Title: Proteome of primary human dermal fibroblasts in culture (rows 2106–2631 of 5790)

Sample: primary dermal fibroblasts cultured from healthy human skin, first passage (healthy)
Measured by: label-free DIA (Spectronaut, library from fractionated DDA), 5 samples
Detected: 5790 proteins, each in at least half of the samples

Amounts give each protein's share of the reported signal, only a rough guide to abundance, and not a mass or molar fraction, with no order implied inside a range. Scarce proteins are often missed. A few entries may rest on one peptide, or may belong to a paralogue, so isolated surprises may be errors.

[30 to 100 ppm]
AAAS Aladin
AAK1 AP2-associated protein kinase 1
AAMDC Mth938 domain-containing protein
ABCC1 Multidrug resistance-associated protein 1
ABHD12 Lysophosphatidylserine lipase ABHD12
ABRACL Costars family protein ABRACL
ACAP2 Arf-GAP with coiled-coil, ANK repeat and PH domain-containing protein 2
ACBD3 Golgi resident protein GCP60
ACOX1 Peroxisomal acyl-coenzyme A oxidase 1
ADA Adenosine deaminase
ADAMTS5 A disintegrin and metalloproteinase with thrombospondin motifs 5
ADD1 Alpha-adducin
ADD3 Gamma-adducin
ADH5 Alcohol dehydrogenase class-3
AFG2A ATPase family gene 2 protein homolog A
AGPAT2 1-acyl-sn-glycerol-3-phosphate acyltransferase beta
AGPS Alkyldihydroxyacetonephosphate synthase, peroxisomal
AIFM1 Apoptosis-inducing factor 1, mitochondrial
AIP AH receptor-interacting protein
AK3 GTP:AMP phosphotransferase AK3, mitochondrial
AKR1C3 Aldo-keto reductase family 1 member C3
ALAD Delta-aminolevulinic acid dehydratase
ANKRD13A Ankyrin repeat domain-containing protein 13A
ANKRD17 Ankyrin repeat domain-containing protein 17
AP1G1 AP-1 complex subunit gamma-1
AP3M1 AP-3 complex subunit mu-1
APOE Apolipoprotein E
APOO MICOS complex subunit MIC26
APP Amyloid-beta precursor protein
AQR RNA helicase aquarius
ARAP1 Arf-GAP with Rho-GAP domain, ANK repeat and PH domain-containing protein 1
ARFGAP3 ADP-ribosylation factor GTPase-activating protein 3
ARFIP1 Arfaptin-1
ARGLU1 Arginine and glutamate-rich protein 1
ARHGEF18 Rho guanine nucleotide exchange factor 18
ARHGEF40 Rho guanine nucleotide exchange factor 40
ARMC1 Armadillo repeat-containing protein 1
ARMCX3 Armadillo repeat-containing X-linked protein 3
ATAD1 Outer mitochondrial transmembrane helix translocase
ATG5 Autophagy protein 5
ATL2 Atlastin-2
ATP6V1A V-type proton ATPase catalytic subunit A
ATP6V1H V-type proton ATPase subunit H
ATXN10 Ataxin-10
ATXN2 Ataxin-2
AXL Tyrosine-protein kinase receptor UFO
BACC1 BPTF-associated chromatin complex component 1
BCL7C B-cell CLL/lymphoma 7 protein family member C
BET1 BET1 homolog
BIN2 Bridging integrator 2
BLMH Bleomycin hydrolase
BLOC1S2 Biogenesis of lysosome-related organelles complex 1 subunit 2
BPNT1 3'(2'),5'-bisphosphate nucleotidase 1
BST2 Bone marrow stromal antigen 2
C12orf57 Protein C10
C16orf86 Uncharacterized protein C16orf86
CAB39 Calcium-binding protein 39
CALCOCO2 Calcium-binding and coiled-coil domain-containing protein 2
CAMK2G Calcium/calmodulin-dependent protein kinase type II subunit gamma
CBR3 Carbonyl reductase [NADPH] 3
CC2D1B Coiled-coil and C2 domain-containing protein 1B
CCAR1 Cell division cycle and apoptosis regulator protein 1
CCDC25 Coiled-coil domain-containing protein 25
CCDC47 PAT complex subunit CCDC47
CCDC86 Coiled-coil domain-containing protein 86
CCN1 CCN family member 1
CCNK Cyclin-K
CCT4 T-complex protein 1 subunit delta
CD2BP2 CD2 antigen cytoplasmic tail-binding protein 2
CD9 CD9 antigen
CDKAL1 Threonylcarbamoyladenosine tRNA methylthiotransferase
CDKN2C Cyclin-dependent kinase 4 inhibitor C
CERCAM Inactive glycosyltransferase 25 family member 3
CFDP1 Craniofacial development protein 1
CHCHD6 MICOS complex subunit MIC25
CHMP2A Charged multivesicular body protein 2a
CHMP3 Charged multivesicular body protein 3
CHMP4B Charged multivesicular body protein 4b
CLPP ATP-dependent Clp protease proteolytic subunit, mitochondrial
CLPTM1 Putative lipid scramblase CLPTM1
CNOT2 CCR4-NOT transcription complex subunit 2
CNPY3 Protein canopy homolog 3
COG7 Conserved oligomeric Golgi complex subunit 7
COL12A1 Collagen alpha-1(XII) chain
COL5A1 Collagen alpha-1(V) chain
COPS7B COP9 signalosome complex subunit 7b
COPZ2 Coatomer subunit zeta-2
COX17 Cytochrome c oxidase copper chaperone
COX6C Cytochrome c oxidase subunit 6C
COX7A2L Cytochrome c oxidase subunit 7A2-like, mitochondrial
CPQ Carboxypeptidase Q
CREB1 Cyclic AMP-responsive element-binding protein 1
CSK Tyrosine-protein kinase CSK
CSTF1 Cleavage stimulation factor subunit 1
CSTF2 Cleavage stimulation factor subunit 2
CTSK Cathepsin K
CUL1 Cullin-1
CYBRD1 Plasma membrane ascorbate-dependent reductase CYBRD1
DAP Death-associated protein 1
DCBLD2 Discoidin, CUB and LCCL domain-containing protein 2
DCK Deoxycytidine kinase
DCTD Deoxycytidylate deaminase
DCTN4 Dynactin subunit 4
DCUN1D3 DCN1-like protein 3
DDR2 Discoidin domain-containing receptor 2
DDRGK1 DDRGK domain-containing protein 1
DDX27 Probable ATP-dependent RNA helicase DDX27
DDX39A ATP-dependent RNA helicase DDX39A
DDX46 Probable ATP-dependent RNA helicase DDX46
DERA Deoxyribose-phosphate aldolase
DFFA DNA fragmentation factor subunit alpha
DHPS Deoxyhypusine synthase
DHRS4 Dehydrogenase/reductase SDR family member 4
DIABLO Diablo IAP-binding mitochondrial protein
DIMT1 Dimethyladenosine transferase
DLG1 Disks large homolog 1
DNAJB6 DnaJ homolog subfamily B member 6
DNAJC21 DnaJ homolog subfamily C member 21
DNAJC7 DnaJ homolog subfamily C member 7
DNAJC9 DnaJ homolog subfamily C member 9
DPM3 Dolichol-phosphate mannosyltransferase subunit 3
DR1 Protein Dr1
DYNC1I2 Cytoplasmic dynein 1 intermediate chain 2
EFL1 Elongation factor-like GTPase 1
EIF2B1 Translation initiation factor eIF2B subunit alpha
ELMO1 Engulfment and cell motility protein 1
ELMO2 Engulfment and cell motility protein 2
ELOB Elongin-B
EMC10 ER membrane protein complex subunit 10
EMC3 ER membrane protein complex subunit 3
EMG1 Ribosomal RNA small subunit methyltransferase NEP1
EMILIN1 EMILIN-1
ENPP1 Ectonucleotide pyrophosphatase/phosphodiesterase family member 1
EPHB4 Ephrin type-B receptor 4
EPHB6 Ephrin type-B receptor 6
EPN1 Epsin-1
EPS15 Epidermal growth factor receptor substrate 15
ERI3 ERI1 exoribonuclease 3
ERVK3-1 Endogenous retrovirus group K3 member 1
ESYT2 Extended synaptotagmin-2
EXOSC7 Exosome complex component RRP42
FAF1 FAS-associated factor 1
FAM53C Protein FAM53C
FAM98B Protein FAM98B
FBLIM1 Filamin-binding LIM protein 1
FBN2 Fibrillin-2
FDXR NADPH:adrenodoxin oxidoreductase, mitochondrial
FKBP14 Peptidyl-prolyl cis-trans isomerase FKBP14
FLOT1 Flotillin-1
FNDC3B Fibronectin type III domain-containing protein 3B
FNTA Protein farnesyltransferase/geranylgeranyltransferase type-1 subunit alpha
FTSJ3 pre-rRNA 2'-O-ribose RNA methyltransferase FTSJ3
FXR2 RNA-binding protein FXR2
G3BP2 Ras GTPase-activating protein-binding protein 2
GALNS N-acetylgalactosamine-6-sulfatase
GAMT Guanidinoacetate N-methyltransferase
GATAD2A Transcriptional repressor p66-alpha
GATD1 Glutamine amidotransferase-like class 1 domain-containing protein 1
GBP1 Guanylate-binding protein 1
GCSH Glycine cleavage system H protein, mitochondrial
GET4 Golgi to ER traffic protein 4 homolog
GID8 Glucose-induced degradation protein 8 homolog
GIGYF2 GRB10-interacting GYF protein 2
GIT2 ARF GTPase-activating protein GIT2
GJA1 Gap junction alpha-1 protein
GLIPR2 Golgi-associated plant pathogenesis-related protein 1
GLTP Glycolipid transfer protein
GNAI3 Guanine nucleotide-binding protein G(i) subunit alpha-3
GOLIM4 Golgi integral membrane protein 4
GOPC Golgi-associated PDZ and coiled-coil motif-containing protein
GORASP2 Golgi reassembly-stacking protein 2
GOT2 Aspartate aminotransferase, mitochondrial
GRHPR Glyoxylate reductase/hydroxypyruvate reductase
GRPEL1 GrpE protein homolog 1, mitochondrial
GSK3B Glycogen synthase kinase-3 beta
GSR Glutathione reductase, mitochondrial
GTF2I General transcription factor II-I
HACD3 Very-long-chain (3R)-3-hydroxyacyl-CoA dehydratase 3
HCCS Holocytochrome c-type synthase
HCFC1 Host cell factor 1
hCG_1984214 Small ribosomal subunit protein uS17m
HDAC1 Histone deacetylase 1
HDGFL3 Hepatoma-derived growth factor-related protein 3
HEATR1 HEAT repeat-containing protein 1
HEBP2 Heme-binding protein 2
HECTD1 E3 ubiquitin-protein ligase HECTD1
HGS Hepatocyte growth factor-regulated tyrosine kinase substrate
HK2 Hexokinase-2
HMOX2 Heme oxygenase 2
HS1BP3 HCLS1-binding protein 3
HSD17B12 Very-long-chain 3-oxoacyl-CoA reductase
HSDL2 Hydroxysteroid dehydrogenase-like protein 2
HSP90AB4P Putative heat shock protein HSP 90-beta 4
HSPA14 Heat shock 70 kDa protein 14
IDH3G Isocitrate dehydrogenase [NAD] subunit gamma, mitochondrial
IFT27 Intraflagellar transport protein 27 homolog
IGF2R Cation-independent mannose-6-phosphate receptor
IK Protein Red
INPP4A Inositol polyphosphate-4-phosphatase type I A
IPO8 Importin-8
IRF2BP2 Interferon regulatory factor 2-binding protein 2
ISLR Immunoglobulin superfamily containing leucine-rich repeat protein
ISOC2 Isochorismatase domain-containing protein 2
ISYNA1 Inositol-3-phosphate synthase 1
ITGA2 Integrin alpha-2
KANK2 KN motif and ankyrin repeat domain-containing protein 2
KDSR 3-ketodihydrosphingosine reductase
KHDRBS3 KH domain-containing, RNA-binding, signal transduction-associated protein 3
KIF23 Kinesin-like protein KIF23
KIF2A Kinesin-like protein KIF2A
KLC1 Kinesin light chain 1
KRTCAP2 Dolichyl-diphosphooligosaccharide--protein glycosyltransferase subunit KCP2
KYAT3 Kynurenine--oxoglutarate transaminase 3
LAP3 Cytosol aminopeptidase
LAS1L Ribosomal biogenesis protein LAS1L
LCLAT1 Lysocardiolipin acyltransferase 1
LIPA Lysosomal acid lipase/cholesteryl ester hydrolase
LMAN2L VIP36-like protein
LMO7 LIM domain 7
LPIN3 Phosphatidate phosphatase LPIN3
LRP10 Low-density lipoprotein receptor-related protein 10
LRPPRC Leucine-rich PPR motif-containing protein, mitochondrial
LRRC40 Leucine-rich repeat-containing protein 40
LRRFIP2 Leucine-rich repeat flightless-interacting protein 2
LSM2 U6 snRNA-associated Sm-like protein LSm2
MACROD1 ADP-ribose glycohydrolase MACROD1
MAGED1 Melanoma-associated antigen D1
MAGED2 Melanoma-associated antigen D2
MAN2A1 Alpha-mannosidase 2
MAN2B1 Lysosomal alpha-mannosidase
MAP1LC3A Microtubule-associated protein 1 light chain 3 alpha
MAP1S Microtubule-associated protein 1S
MAVS Mitochondrial antiviral-signaling protein
MBD2 Methyl-CpG-binding domain protein 2
MCFD2 Multiple coagulation factor deficiency protein 2
MCMBP Mini-chromosome maintenance complex-binding protein
MEAK7 MTOR-associated protein MEAK7
MED20 Mediator of RNA polymerase II transcription subunit 20
MEMO1 Protein MEMO1
METAP2 Methionine aminopeptidase 2
MIA3 Transport and Golgi organization protein 1 homolog
MOCS2 Molybdopterin synthase sulfur carrier subunit
MON2 Protein MON2 homolog
MPG DNA-3-methyladenine glycosylase
MPST 3-mercaptopyruvate sulfurtransferase
MRE11 Double-strand break repair protein MRE11
MRGPRF Mas-related G-protein coupled receptor member F
MRPL38 Large ribosomal subunit protein mL38
MRPL39 Large ribosomal subunit protein mL39
MRPL4 Large ribosomal subunit protein uL4m
MRPL40 Large ribosomal subunit protein mL40
MRPL49 Large ribosomal subunit protein mL49
MRPL53 Large ribosomal subunit protein mL53
MRPL9 Large ribosomal subunit protein bL9m
MRPS12 Small ribosomal subunit protein uS12m
MRPS16 Small ribosomal subunit protein bS16m
MRPS22 Small ribosomal subunit protein mS22
MRPS23 Small ribosomal subunit protein mS23
MRPS27 Small ribosomal subunit protein mS27
MRPS34 Small ribosomal subunit protein mS34
MRPS6 Small ribosomal subunit protein bS6m
MRPS7 Small ribosomal subunit protein uS7m
MSH6 DNA mismatch repair protein Msh6
MT-ATP6 ATP synthase F(0) complex subunit a
MTDH Protein LYRIC
MTHFD2 Bifunctional methylenetetrahydrofolate dehydrogenase/cyclohydrolase, mitochondrial
MTR Methionine synthase
MTX1 Metaxin-1
MXRA7 Matrix-remodeling-associated protein 7
MYO1E Unconventional myosin-Ie
NAA15 N-alpha-acetyltransferase 15, NatA auxiliary subunit
NAB2 NGFI-A-binding protein 2
NAF1 H/ACA ribonucleoprotein complex non-core subunit NAF1
NAGA Alpha-N-acetylgalactosaminidase
NCBP1 Nuclear cap-binding protein subunit 1
NCDN Neurochondrin
NCS1 Neuronal calcium sensor 1
NCSTN Nicastrin
NDUFA10 NADH dehydrogenase [ubiquinone] 1 alpha subcomplex subunit 10, mitochondrial
NDUFA12 NADH dehydrogenase [ubiquinone] 1 alpha subcomplex subunit 12
NDUFA5 NADH dehydrogenase [ubiquinone] 1 alpha subcomplex subunit 5
NDUFA7 NADH dehydrogenase [ubiquinone] 1 alpha subcomplex subunit 7
NDUFB10 NADH dehydrogenase [ubiquinone] 1 beta subcomplex subunit 10
NDUFB11 NADH dehydrogenase [ubiquinone] 1 beta subcomplex subunit 11, mitochondrial
NDUFB6 NADH dehydrogenase [ubiquinone] 1 beta subcomplex subunit 6
NDUFS4 NADH dehydrogenase [ubiquinone] iron-sulfur protein 4, mitochondrial
NDUFS6 NADH dehydrogenase [ubiquinone] iron-sulfur protein 6, mitochondrial
NDUFV1 NADH dehydrogenase [ubiquinone] flavoprotein 1, mitochondrial
NEFM Neurofilament medium polypeptide
NEMF Ribosome quality control complex subunit NEMF
NEXN Nexilin
NF2 Merlin
NFIX Nuclear factor 1 X-type
NFU1 NFU1 iron-sulfur cluster scaffold homolog, mitochondrial
NIBAN1 Protein Niban 1
NIPSNAP3A Protein NipSnap homolog 3A
NOL3 Nucleolar protein 3
NOLC1 Nucleolar and coiled-body phosphoprotein 1
NPC1 NPC intracellular cholesterol transporter 1
NR3C1 Glucocorticoid receptor
NSA2 Ribosome biogenesis protein NSA2 homolog
NT5DC2 5'-nucleotidase domain-containing protein 2
NTPCR Cancer-related nucleoside-triphosphatase
NUDCD3 NudC domain-containing protein 3
NUDT16 U8 snoRNA-decapping enzyme
NUDT2 Bis(5'-nucleosyl)-tetraphosphatase [asymmetrical]
NUMB Protein numb homolog
NUP107 Nuclear pore complex protein Nup107
NUP205 Nuclear pore complex protein Nup205
NUP58 Nucleoporin p58/p45
NUP88 Nuclear pore complex protein Nup88
OGT UDP-N-acetylglucosamine--peptide N-acetylglucosaminyltransferase 110 kDa subunit
OSBP2 Oxysterol-binding protein 2
OXA1L Mitochondrial inner membrane protein OXA1L
OXCT1 Succinyl-CoA:3-ketoacid coenzyme A transferase 1, mitochondrial
PARG Poly(ADP-ribose) glycohydrolase
PARP1 Poly [ADP-ribose] polymerase 1
PBXIP1 Pre-B-cell leukemia transcription factor-interacting protein 1
PCBD1 Pterin-4-alpha-carbinolamine dehydratase
PCID2 PCI domain-containing protein 2
PCNP PEST proteolytic signal-containing nuclear protein
PCNT Pericentrin
PDCD11 Protein RRP5 homolog
PDCD4 Programmed cell death protein 4
PDCL3 Phosducin-like protein 3
PDGFRB Platelet-derived growth factor receptor beta
PFKL ATP-dependent 6-phosphofructokinase, liver type
PGAM5 Serine/threonine-protein phosphatase PGAM5, mitochondrial
PHC2 Polyhomeotic-like protein 2
PHLDB1 Pleckstrin homology-like domain family B member 1
PI4KA Phosphatidylinositol 4-kinase alpha
PIGK GPI-anchor transamidase
PIH1D1 PIH1 domain-containing protein 1
PIN1 Peptidyl-prolyl cis-trans isomerase NIMA-interacting 1
PIN4 Peptidyl-prolyl cis-trans isomerase NIMA-interacting 4
PIP4P2 Type 2 phosphatidylinositol 4,5-bisphosphate 4-phosphatase
PLAUR Urokinase plasminogen activator surface receptor
PLPP3 Phospholipid phosphatase 3
PLXNB2 Plexin-B2
PMM2 Phosphomannomutase 2
PMVK Phosphomevalonate kinase
POGLUT1 Protein O-glucosyltransferase 1
POGLUT3 Protein O-glucosyltransferase 3
POLDIP2 Polymerase delta-interacting protein 2
POLE3 DNA polymerase epsilon subunit 3
POLR1C DNA-directed RNA polymerases I and III subunit RPAC1
POLR1G DNA-directed RNA polymerase I subunit RPA34
POLR2A DNA-directed RNA polymerase II subunit RPB1
POLR2E DNA-directed RNA polymerases I, II, and III subunit RPABC1
POLR2H DNA-directed RNA polymerases I, II, and III subunit RPABC3
POLR2J DNA-directed RNA polymerase II subunit RPB11-a
POP1 Ribonucleases P/MRP protein subunit POP1
PPAN-P2RY11 HCG2039996
PPIH Peptidyl-prolyl cis-trans isomerase H
PPIL1 Peptidyl-prolyl cis-trans isomerase-like 1
PPM1A Protein phosphatase 1A
PPM1G Protein phosphatase 1G
PPP2R5E Serine/threonine-protein phosphatase 2A 56 kDa regulatory subunit epsilon isoform
PPP5C Serine/threonine-protein phosphatase 5
PRDM2 PR domain zinc finger protein 2
PRKCB Protein kinase C beta type
PRMT7 Protein arginine N-methyltransferase 7
PRPF3 U4/U6 small nuclear ribonucleoprotein Prp3
PRPF40A Pre-mRNA-processing factor 40 homolog A
PRPF6 Pre-mRNA-processing factor 6
PRRC2A Protein PRRC2A
PRRX1 Paired mesoderm homeobox protein 1
PSG5 Pregnancy specific beta-1-glycoprotein 5
PSMB5 Proteasome subunit beta type-5
PSMB8 Proteasome subunit beta type-8
PSMC6 26S proteasome regulatory subunit 10B
PSMD12 26S proteasome non-ATPase regulatory subunit 12
PSPH Phosphoserine phosphatase
PTGES2 Prostaglandin E synthase 2
PTK7 Inactive tyrosine-protein kinase 7
PTP4A2 Protein tyrosine phosphatase type IVA 2
PTPN12 Tyrosine-protein phosphatase non-receptor type 12
PTPN14 Tyrosine-protein phosphatase non-receptor type 14
PTPRS Receptor-type tyrosine-protein phosphatase S
PTRHD1 Putative peptidyl-tRNA hydrolase PTRHD1
PURA Transcriptional activator protein Pur-alpha
PURB Transcriptional regulator protein Pur-beta
PWP1 Periodic tryptophan protein 1 homolog
PYCR3 Pyrroline-5-carboxylate reductase 3
QTRT1 Queuine tRNA-ribosyltransferase catalytic subunit 1
RAB23 Ras-related protein Rab-23
RAB35 Ras-related protein Rab-35
RAB3D Ras-related protein Rab-3D
RAB9A Ras-related protein Rab-9A
RABGEF1 Rab5 GDP/GTP exchange factor
RALGPS2 Ras-specific guanine nucleotide-releasing factor RalGPS2
RANBP3 Ran-binding protein 3
RAP2B Ras-related protein Rap-2b
RBM34 RNA-binding protein 34
RECK Reversion-inducing cysteine-rich protein with Kazal motifs
RHEB GTP-binding protein Rheb
RIN1 Ras and Rab interactor 1
RIPK2 Receptor-interacting serine/threonine-protein kinase 2
RMND1 Required for meiotic nuclear division protein 1 homolog
RNF126 E3 ubiquitin-protein ligase RNF126
RNF7 RING-box protein 2
RPA1 Replication protein A 70 kDa DNA-binding subunit
RPA2 Replication protein A 32 kDa subunit
RPA3 Replication protein A 14 kDa subunit
RRM2 Ribonucleoside-diphosphate reductase subunit M2
RRP1 Ribosomal RNA processing protein 1 homolog A
S100A3 Protein S100-A3
SAFB2 Scaffold attachment factor B2
SART3 Spliceosome associated factor 3, U4/U6 recycling protein
SCAMP2 Secretory carrier-associated membrane protein 2
SCAMP4 Secretory carrier-associated membrane protein 4
SCRN2 Secernin-2
SDF2 Stromal cell-derived factor 2
SEC16A Protein transport protein Sec16A
SERBP1 SERPINE1 mRNA-binding protein 1
SERF2 Small EDRK-rich factor 2
SERPINE2 Glia-derived nexin
SF3A2 Splicing factor 3A subunit 2
SF3B5 Splicing factor 3B subunit 5
SGCB Beta-sarcoglycan
SH3KBP1 SH3 domain-containing kinase-binding protein 1
SHC1 SHC-transforming protein 1
SIL1 Nucleotide exchange factor SIL1
SIPA1 Signal-induced proliferation-associated protein 1
SKIC3 Superkiller complex protein 3
SKIC8 Superkiller complex protein 8
SLAIN2 SLAIN motif-containing protein 2
SLC12A4 Solute carrier family 12 member 4
SLC25A13 Electrogenic aspartate/glutamate antiporter SLC25A13, mitochondrial
SLC25A22 Mitochondrial glutamate carrier 1
SLC30A7 Zinc transporter 7
SLC38A2 Sodium-coupled neutral amino acid symporter 2
SLC39A14 Metal cation symporter ZIP14
SLC39A7 Zinc transporter SLC39A7
SLC3A2 Amino acid transporter heavy chain SLC3A2
SLC66A3 Solute carrier family 66 member 3
SLK STE20-like serine/threonine-protein kinase
SMAP1 Stromal membrane-associated protein 1
SMAP2 Stromal membrane-associated protein 2
SMARCA2 SWI/SNF-related matrix-associated actin-dependent regulator of chromatin subfamily A member 2
SMARCB1 SWI/SNF-related matrix-associated actin-dependent regulator of chromatin subfamily B member 1
SMC2 Structural maintenance of chromosomes protein 2
SMC3 Structural maintenance of chromosomes protein 3
SNAP29 Synaptosomal-associated protein 29
SNRNP40 U5 small nuclear ribonucleoprotein 40 kDa protein
SNW1 SNW domain-containing protein 1
SNX2 Sorting nexin-2
SNX4 Sorting nexin-4
SNX6 Sorting nexin-6
SNX8 Sorting nexin-8
SPAG7 Sperm-associated antigen 7
SPATA20 Spermatogenesis-associated protein 20
SPPL2A Signal peptide peptidase-like 2A
SPTA1 Spectrin alpha chain, erythrocytic 1
SPTLC1 Serine palmitoyltransferase 1
SRP72 Signal recognition particle subunit SRP72
SRPK2 SRSF protein kinase 2
STAM2 Signal transducing adapter molecule 2
STK10 Serine/threonine-protein kinase 10
STRN Striatin
STX4 Syntaxin-4
STXBP1 Syntaxin-binding protein 1
STXBP6 Syntaxin-binding protein 6
SUCLG2 Succinate--CoA ligase [GDP-forming] subunit beta, mitochondrial
SUGP2 SURP and G-patch domain-containing protein 2
SUPT6H Transcription elongation factor SPT6
SYMPK Symplekin
SYNJ2BP-COX16
SZRD1 SUZ RNA-binding domain-containing
TBCB Tubulin-folding cofactor B
TBRG4 FAST kinase domain-containing protein 4
TCEA1 Transcription elongation factor A protein 1
TCF25 Ribosome quality control complex subunit TCF25
THUMPD1 THUMP domain-containing protein 1
TIMM9 Mitochondrial import inner membrane translocase subunit Tim9
TIPRL TIP41-like protein
TMBIM1 Protein lifeguard 3
TMED1 Transmembrane emp24 domain-containing protein 1
TMEM126A Transmembrane protein 126A
TMEM41B Transmembrane protein 41B
TMTC3 Protein O-mannosyl-transferase TMTC3
TNS1
TOLLIP Toll-interacting protein
TOP1 DNA topoisomerase 1
TP53I3 Quinone oxidoreductase PIG3
TPR Nucleoprotein TPR
TRAM1 Translocating chain-associated membrane protein 1
TRAP1 Heat shock protein 75 kDa, mitochondrial
TRAPPC3 Trafficking protein particle complex subunit 3
TRIM22 E3 ubiquitin-protein ligase TRIM22
TRIM25 E3 ubiquitin/ISG15 ligase TRIM25
TRIM32 E3 ubiquitin-protein ligase TRIM32
TSFM Elongation factor Ts, mitochondrial
TSG101 Tumor susceptibility gene 101 protein
TSNAX Translin-associated protein X
TSPAN13 Tetraspanin-13
TSSC4 U5 small nuclear ribonucleoprotein TSSC4
TST Thiosulfate sulfurtransferase
TUBGCP2 Gamma-tubulin complex component 2
TUSC3 Dolichyl-diphosphooligosaccharide--protein glycosyltransferase subunit TUSC3
TWF2 Twinfilin-2
TXLNG Gamma-taxilin
TXNDC9 Thioredoxin domain-containing protein 9
U2AF1 Splicing factor U2AF 35 kDa subunit
UACA Uveal autoantigen with coiled-coil domains and ankyrin repeats
UBE2R2 Ubiquitin-conjugating enzyme E2 R2
UBE4A Ubiquitin conjugation factor E4 A
UBE4B Ubiquitin conjugation factor E4 B
UBTF Nucleolar transcription factor 1
UBXN6 UBX domain-containing protein 6
UFC1 Ubiquitin-fold modifier-conjugating enzyme 1
UNC45A Protein unc-45 homolog A
USP15 Ubiquitin carboxyl-terminal hydrolase 15
VARS1 Valine--tRNA ligase
VTI1B Vesicle transport through interaction with t-SNAREs homolog 1B
WASF2 Actin-binding protein WASF2
WASH3P/WASH2P Putative WAS protein family homolog 3
WASHC3 WASH complex subunit 3
WDR12 Ribosome biogenesis protein WDR12
WDR5 WD repeat-containing protein 5
XPOT Exportin-T
YTHDC1 YTH domain-containing family protein
YTHDF2 YTH domain-containing family protein 2
ZFYVE21 Zinc finger FYVE domain-containing protein 21
ZNRD2 Protein ZNRD2
ZPR1 Zinc finger protein ZPR1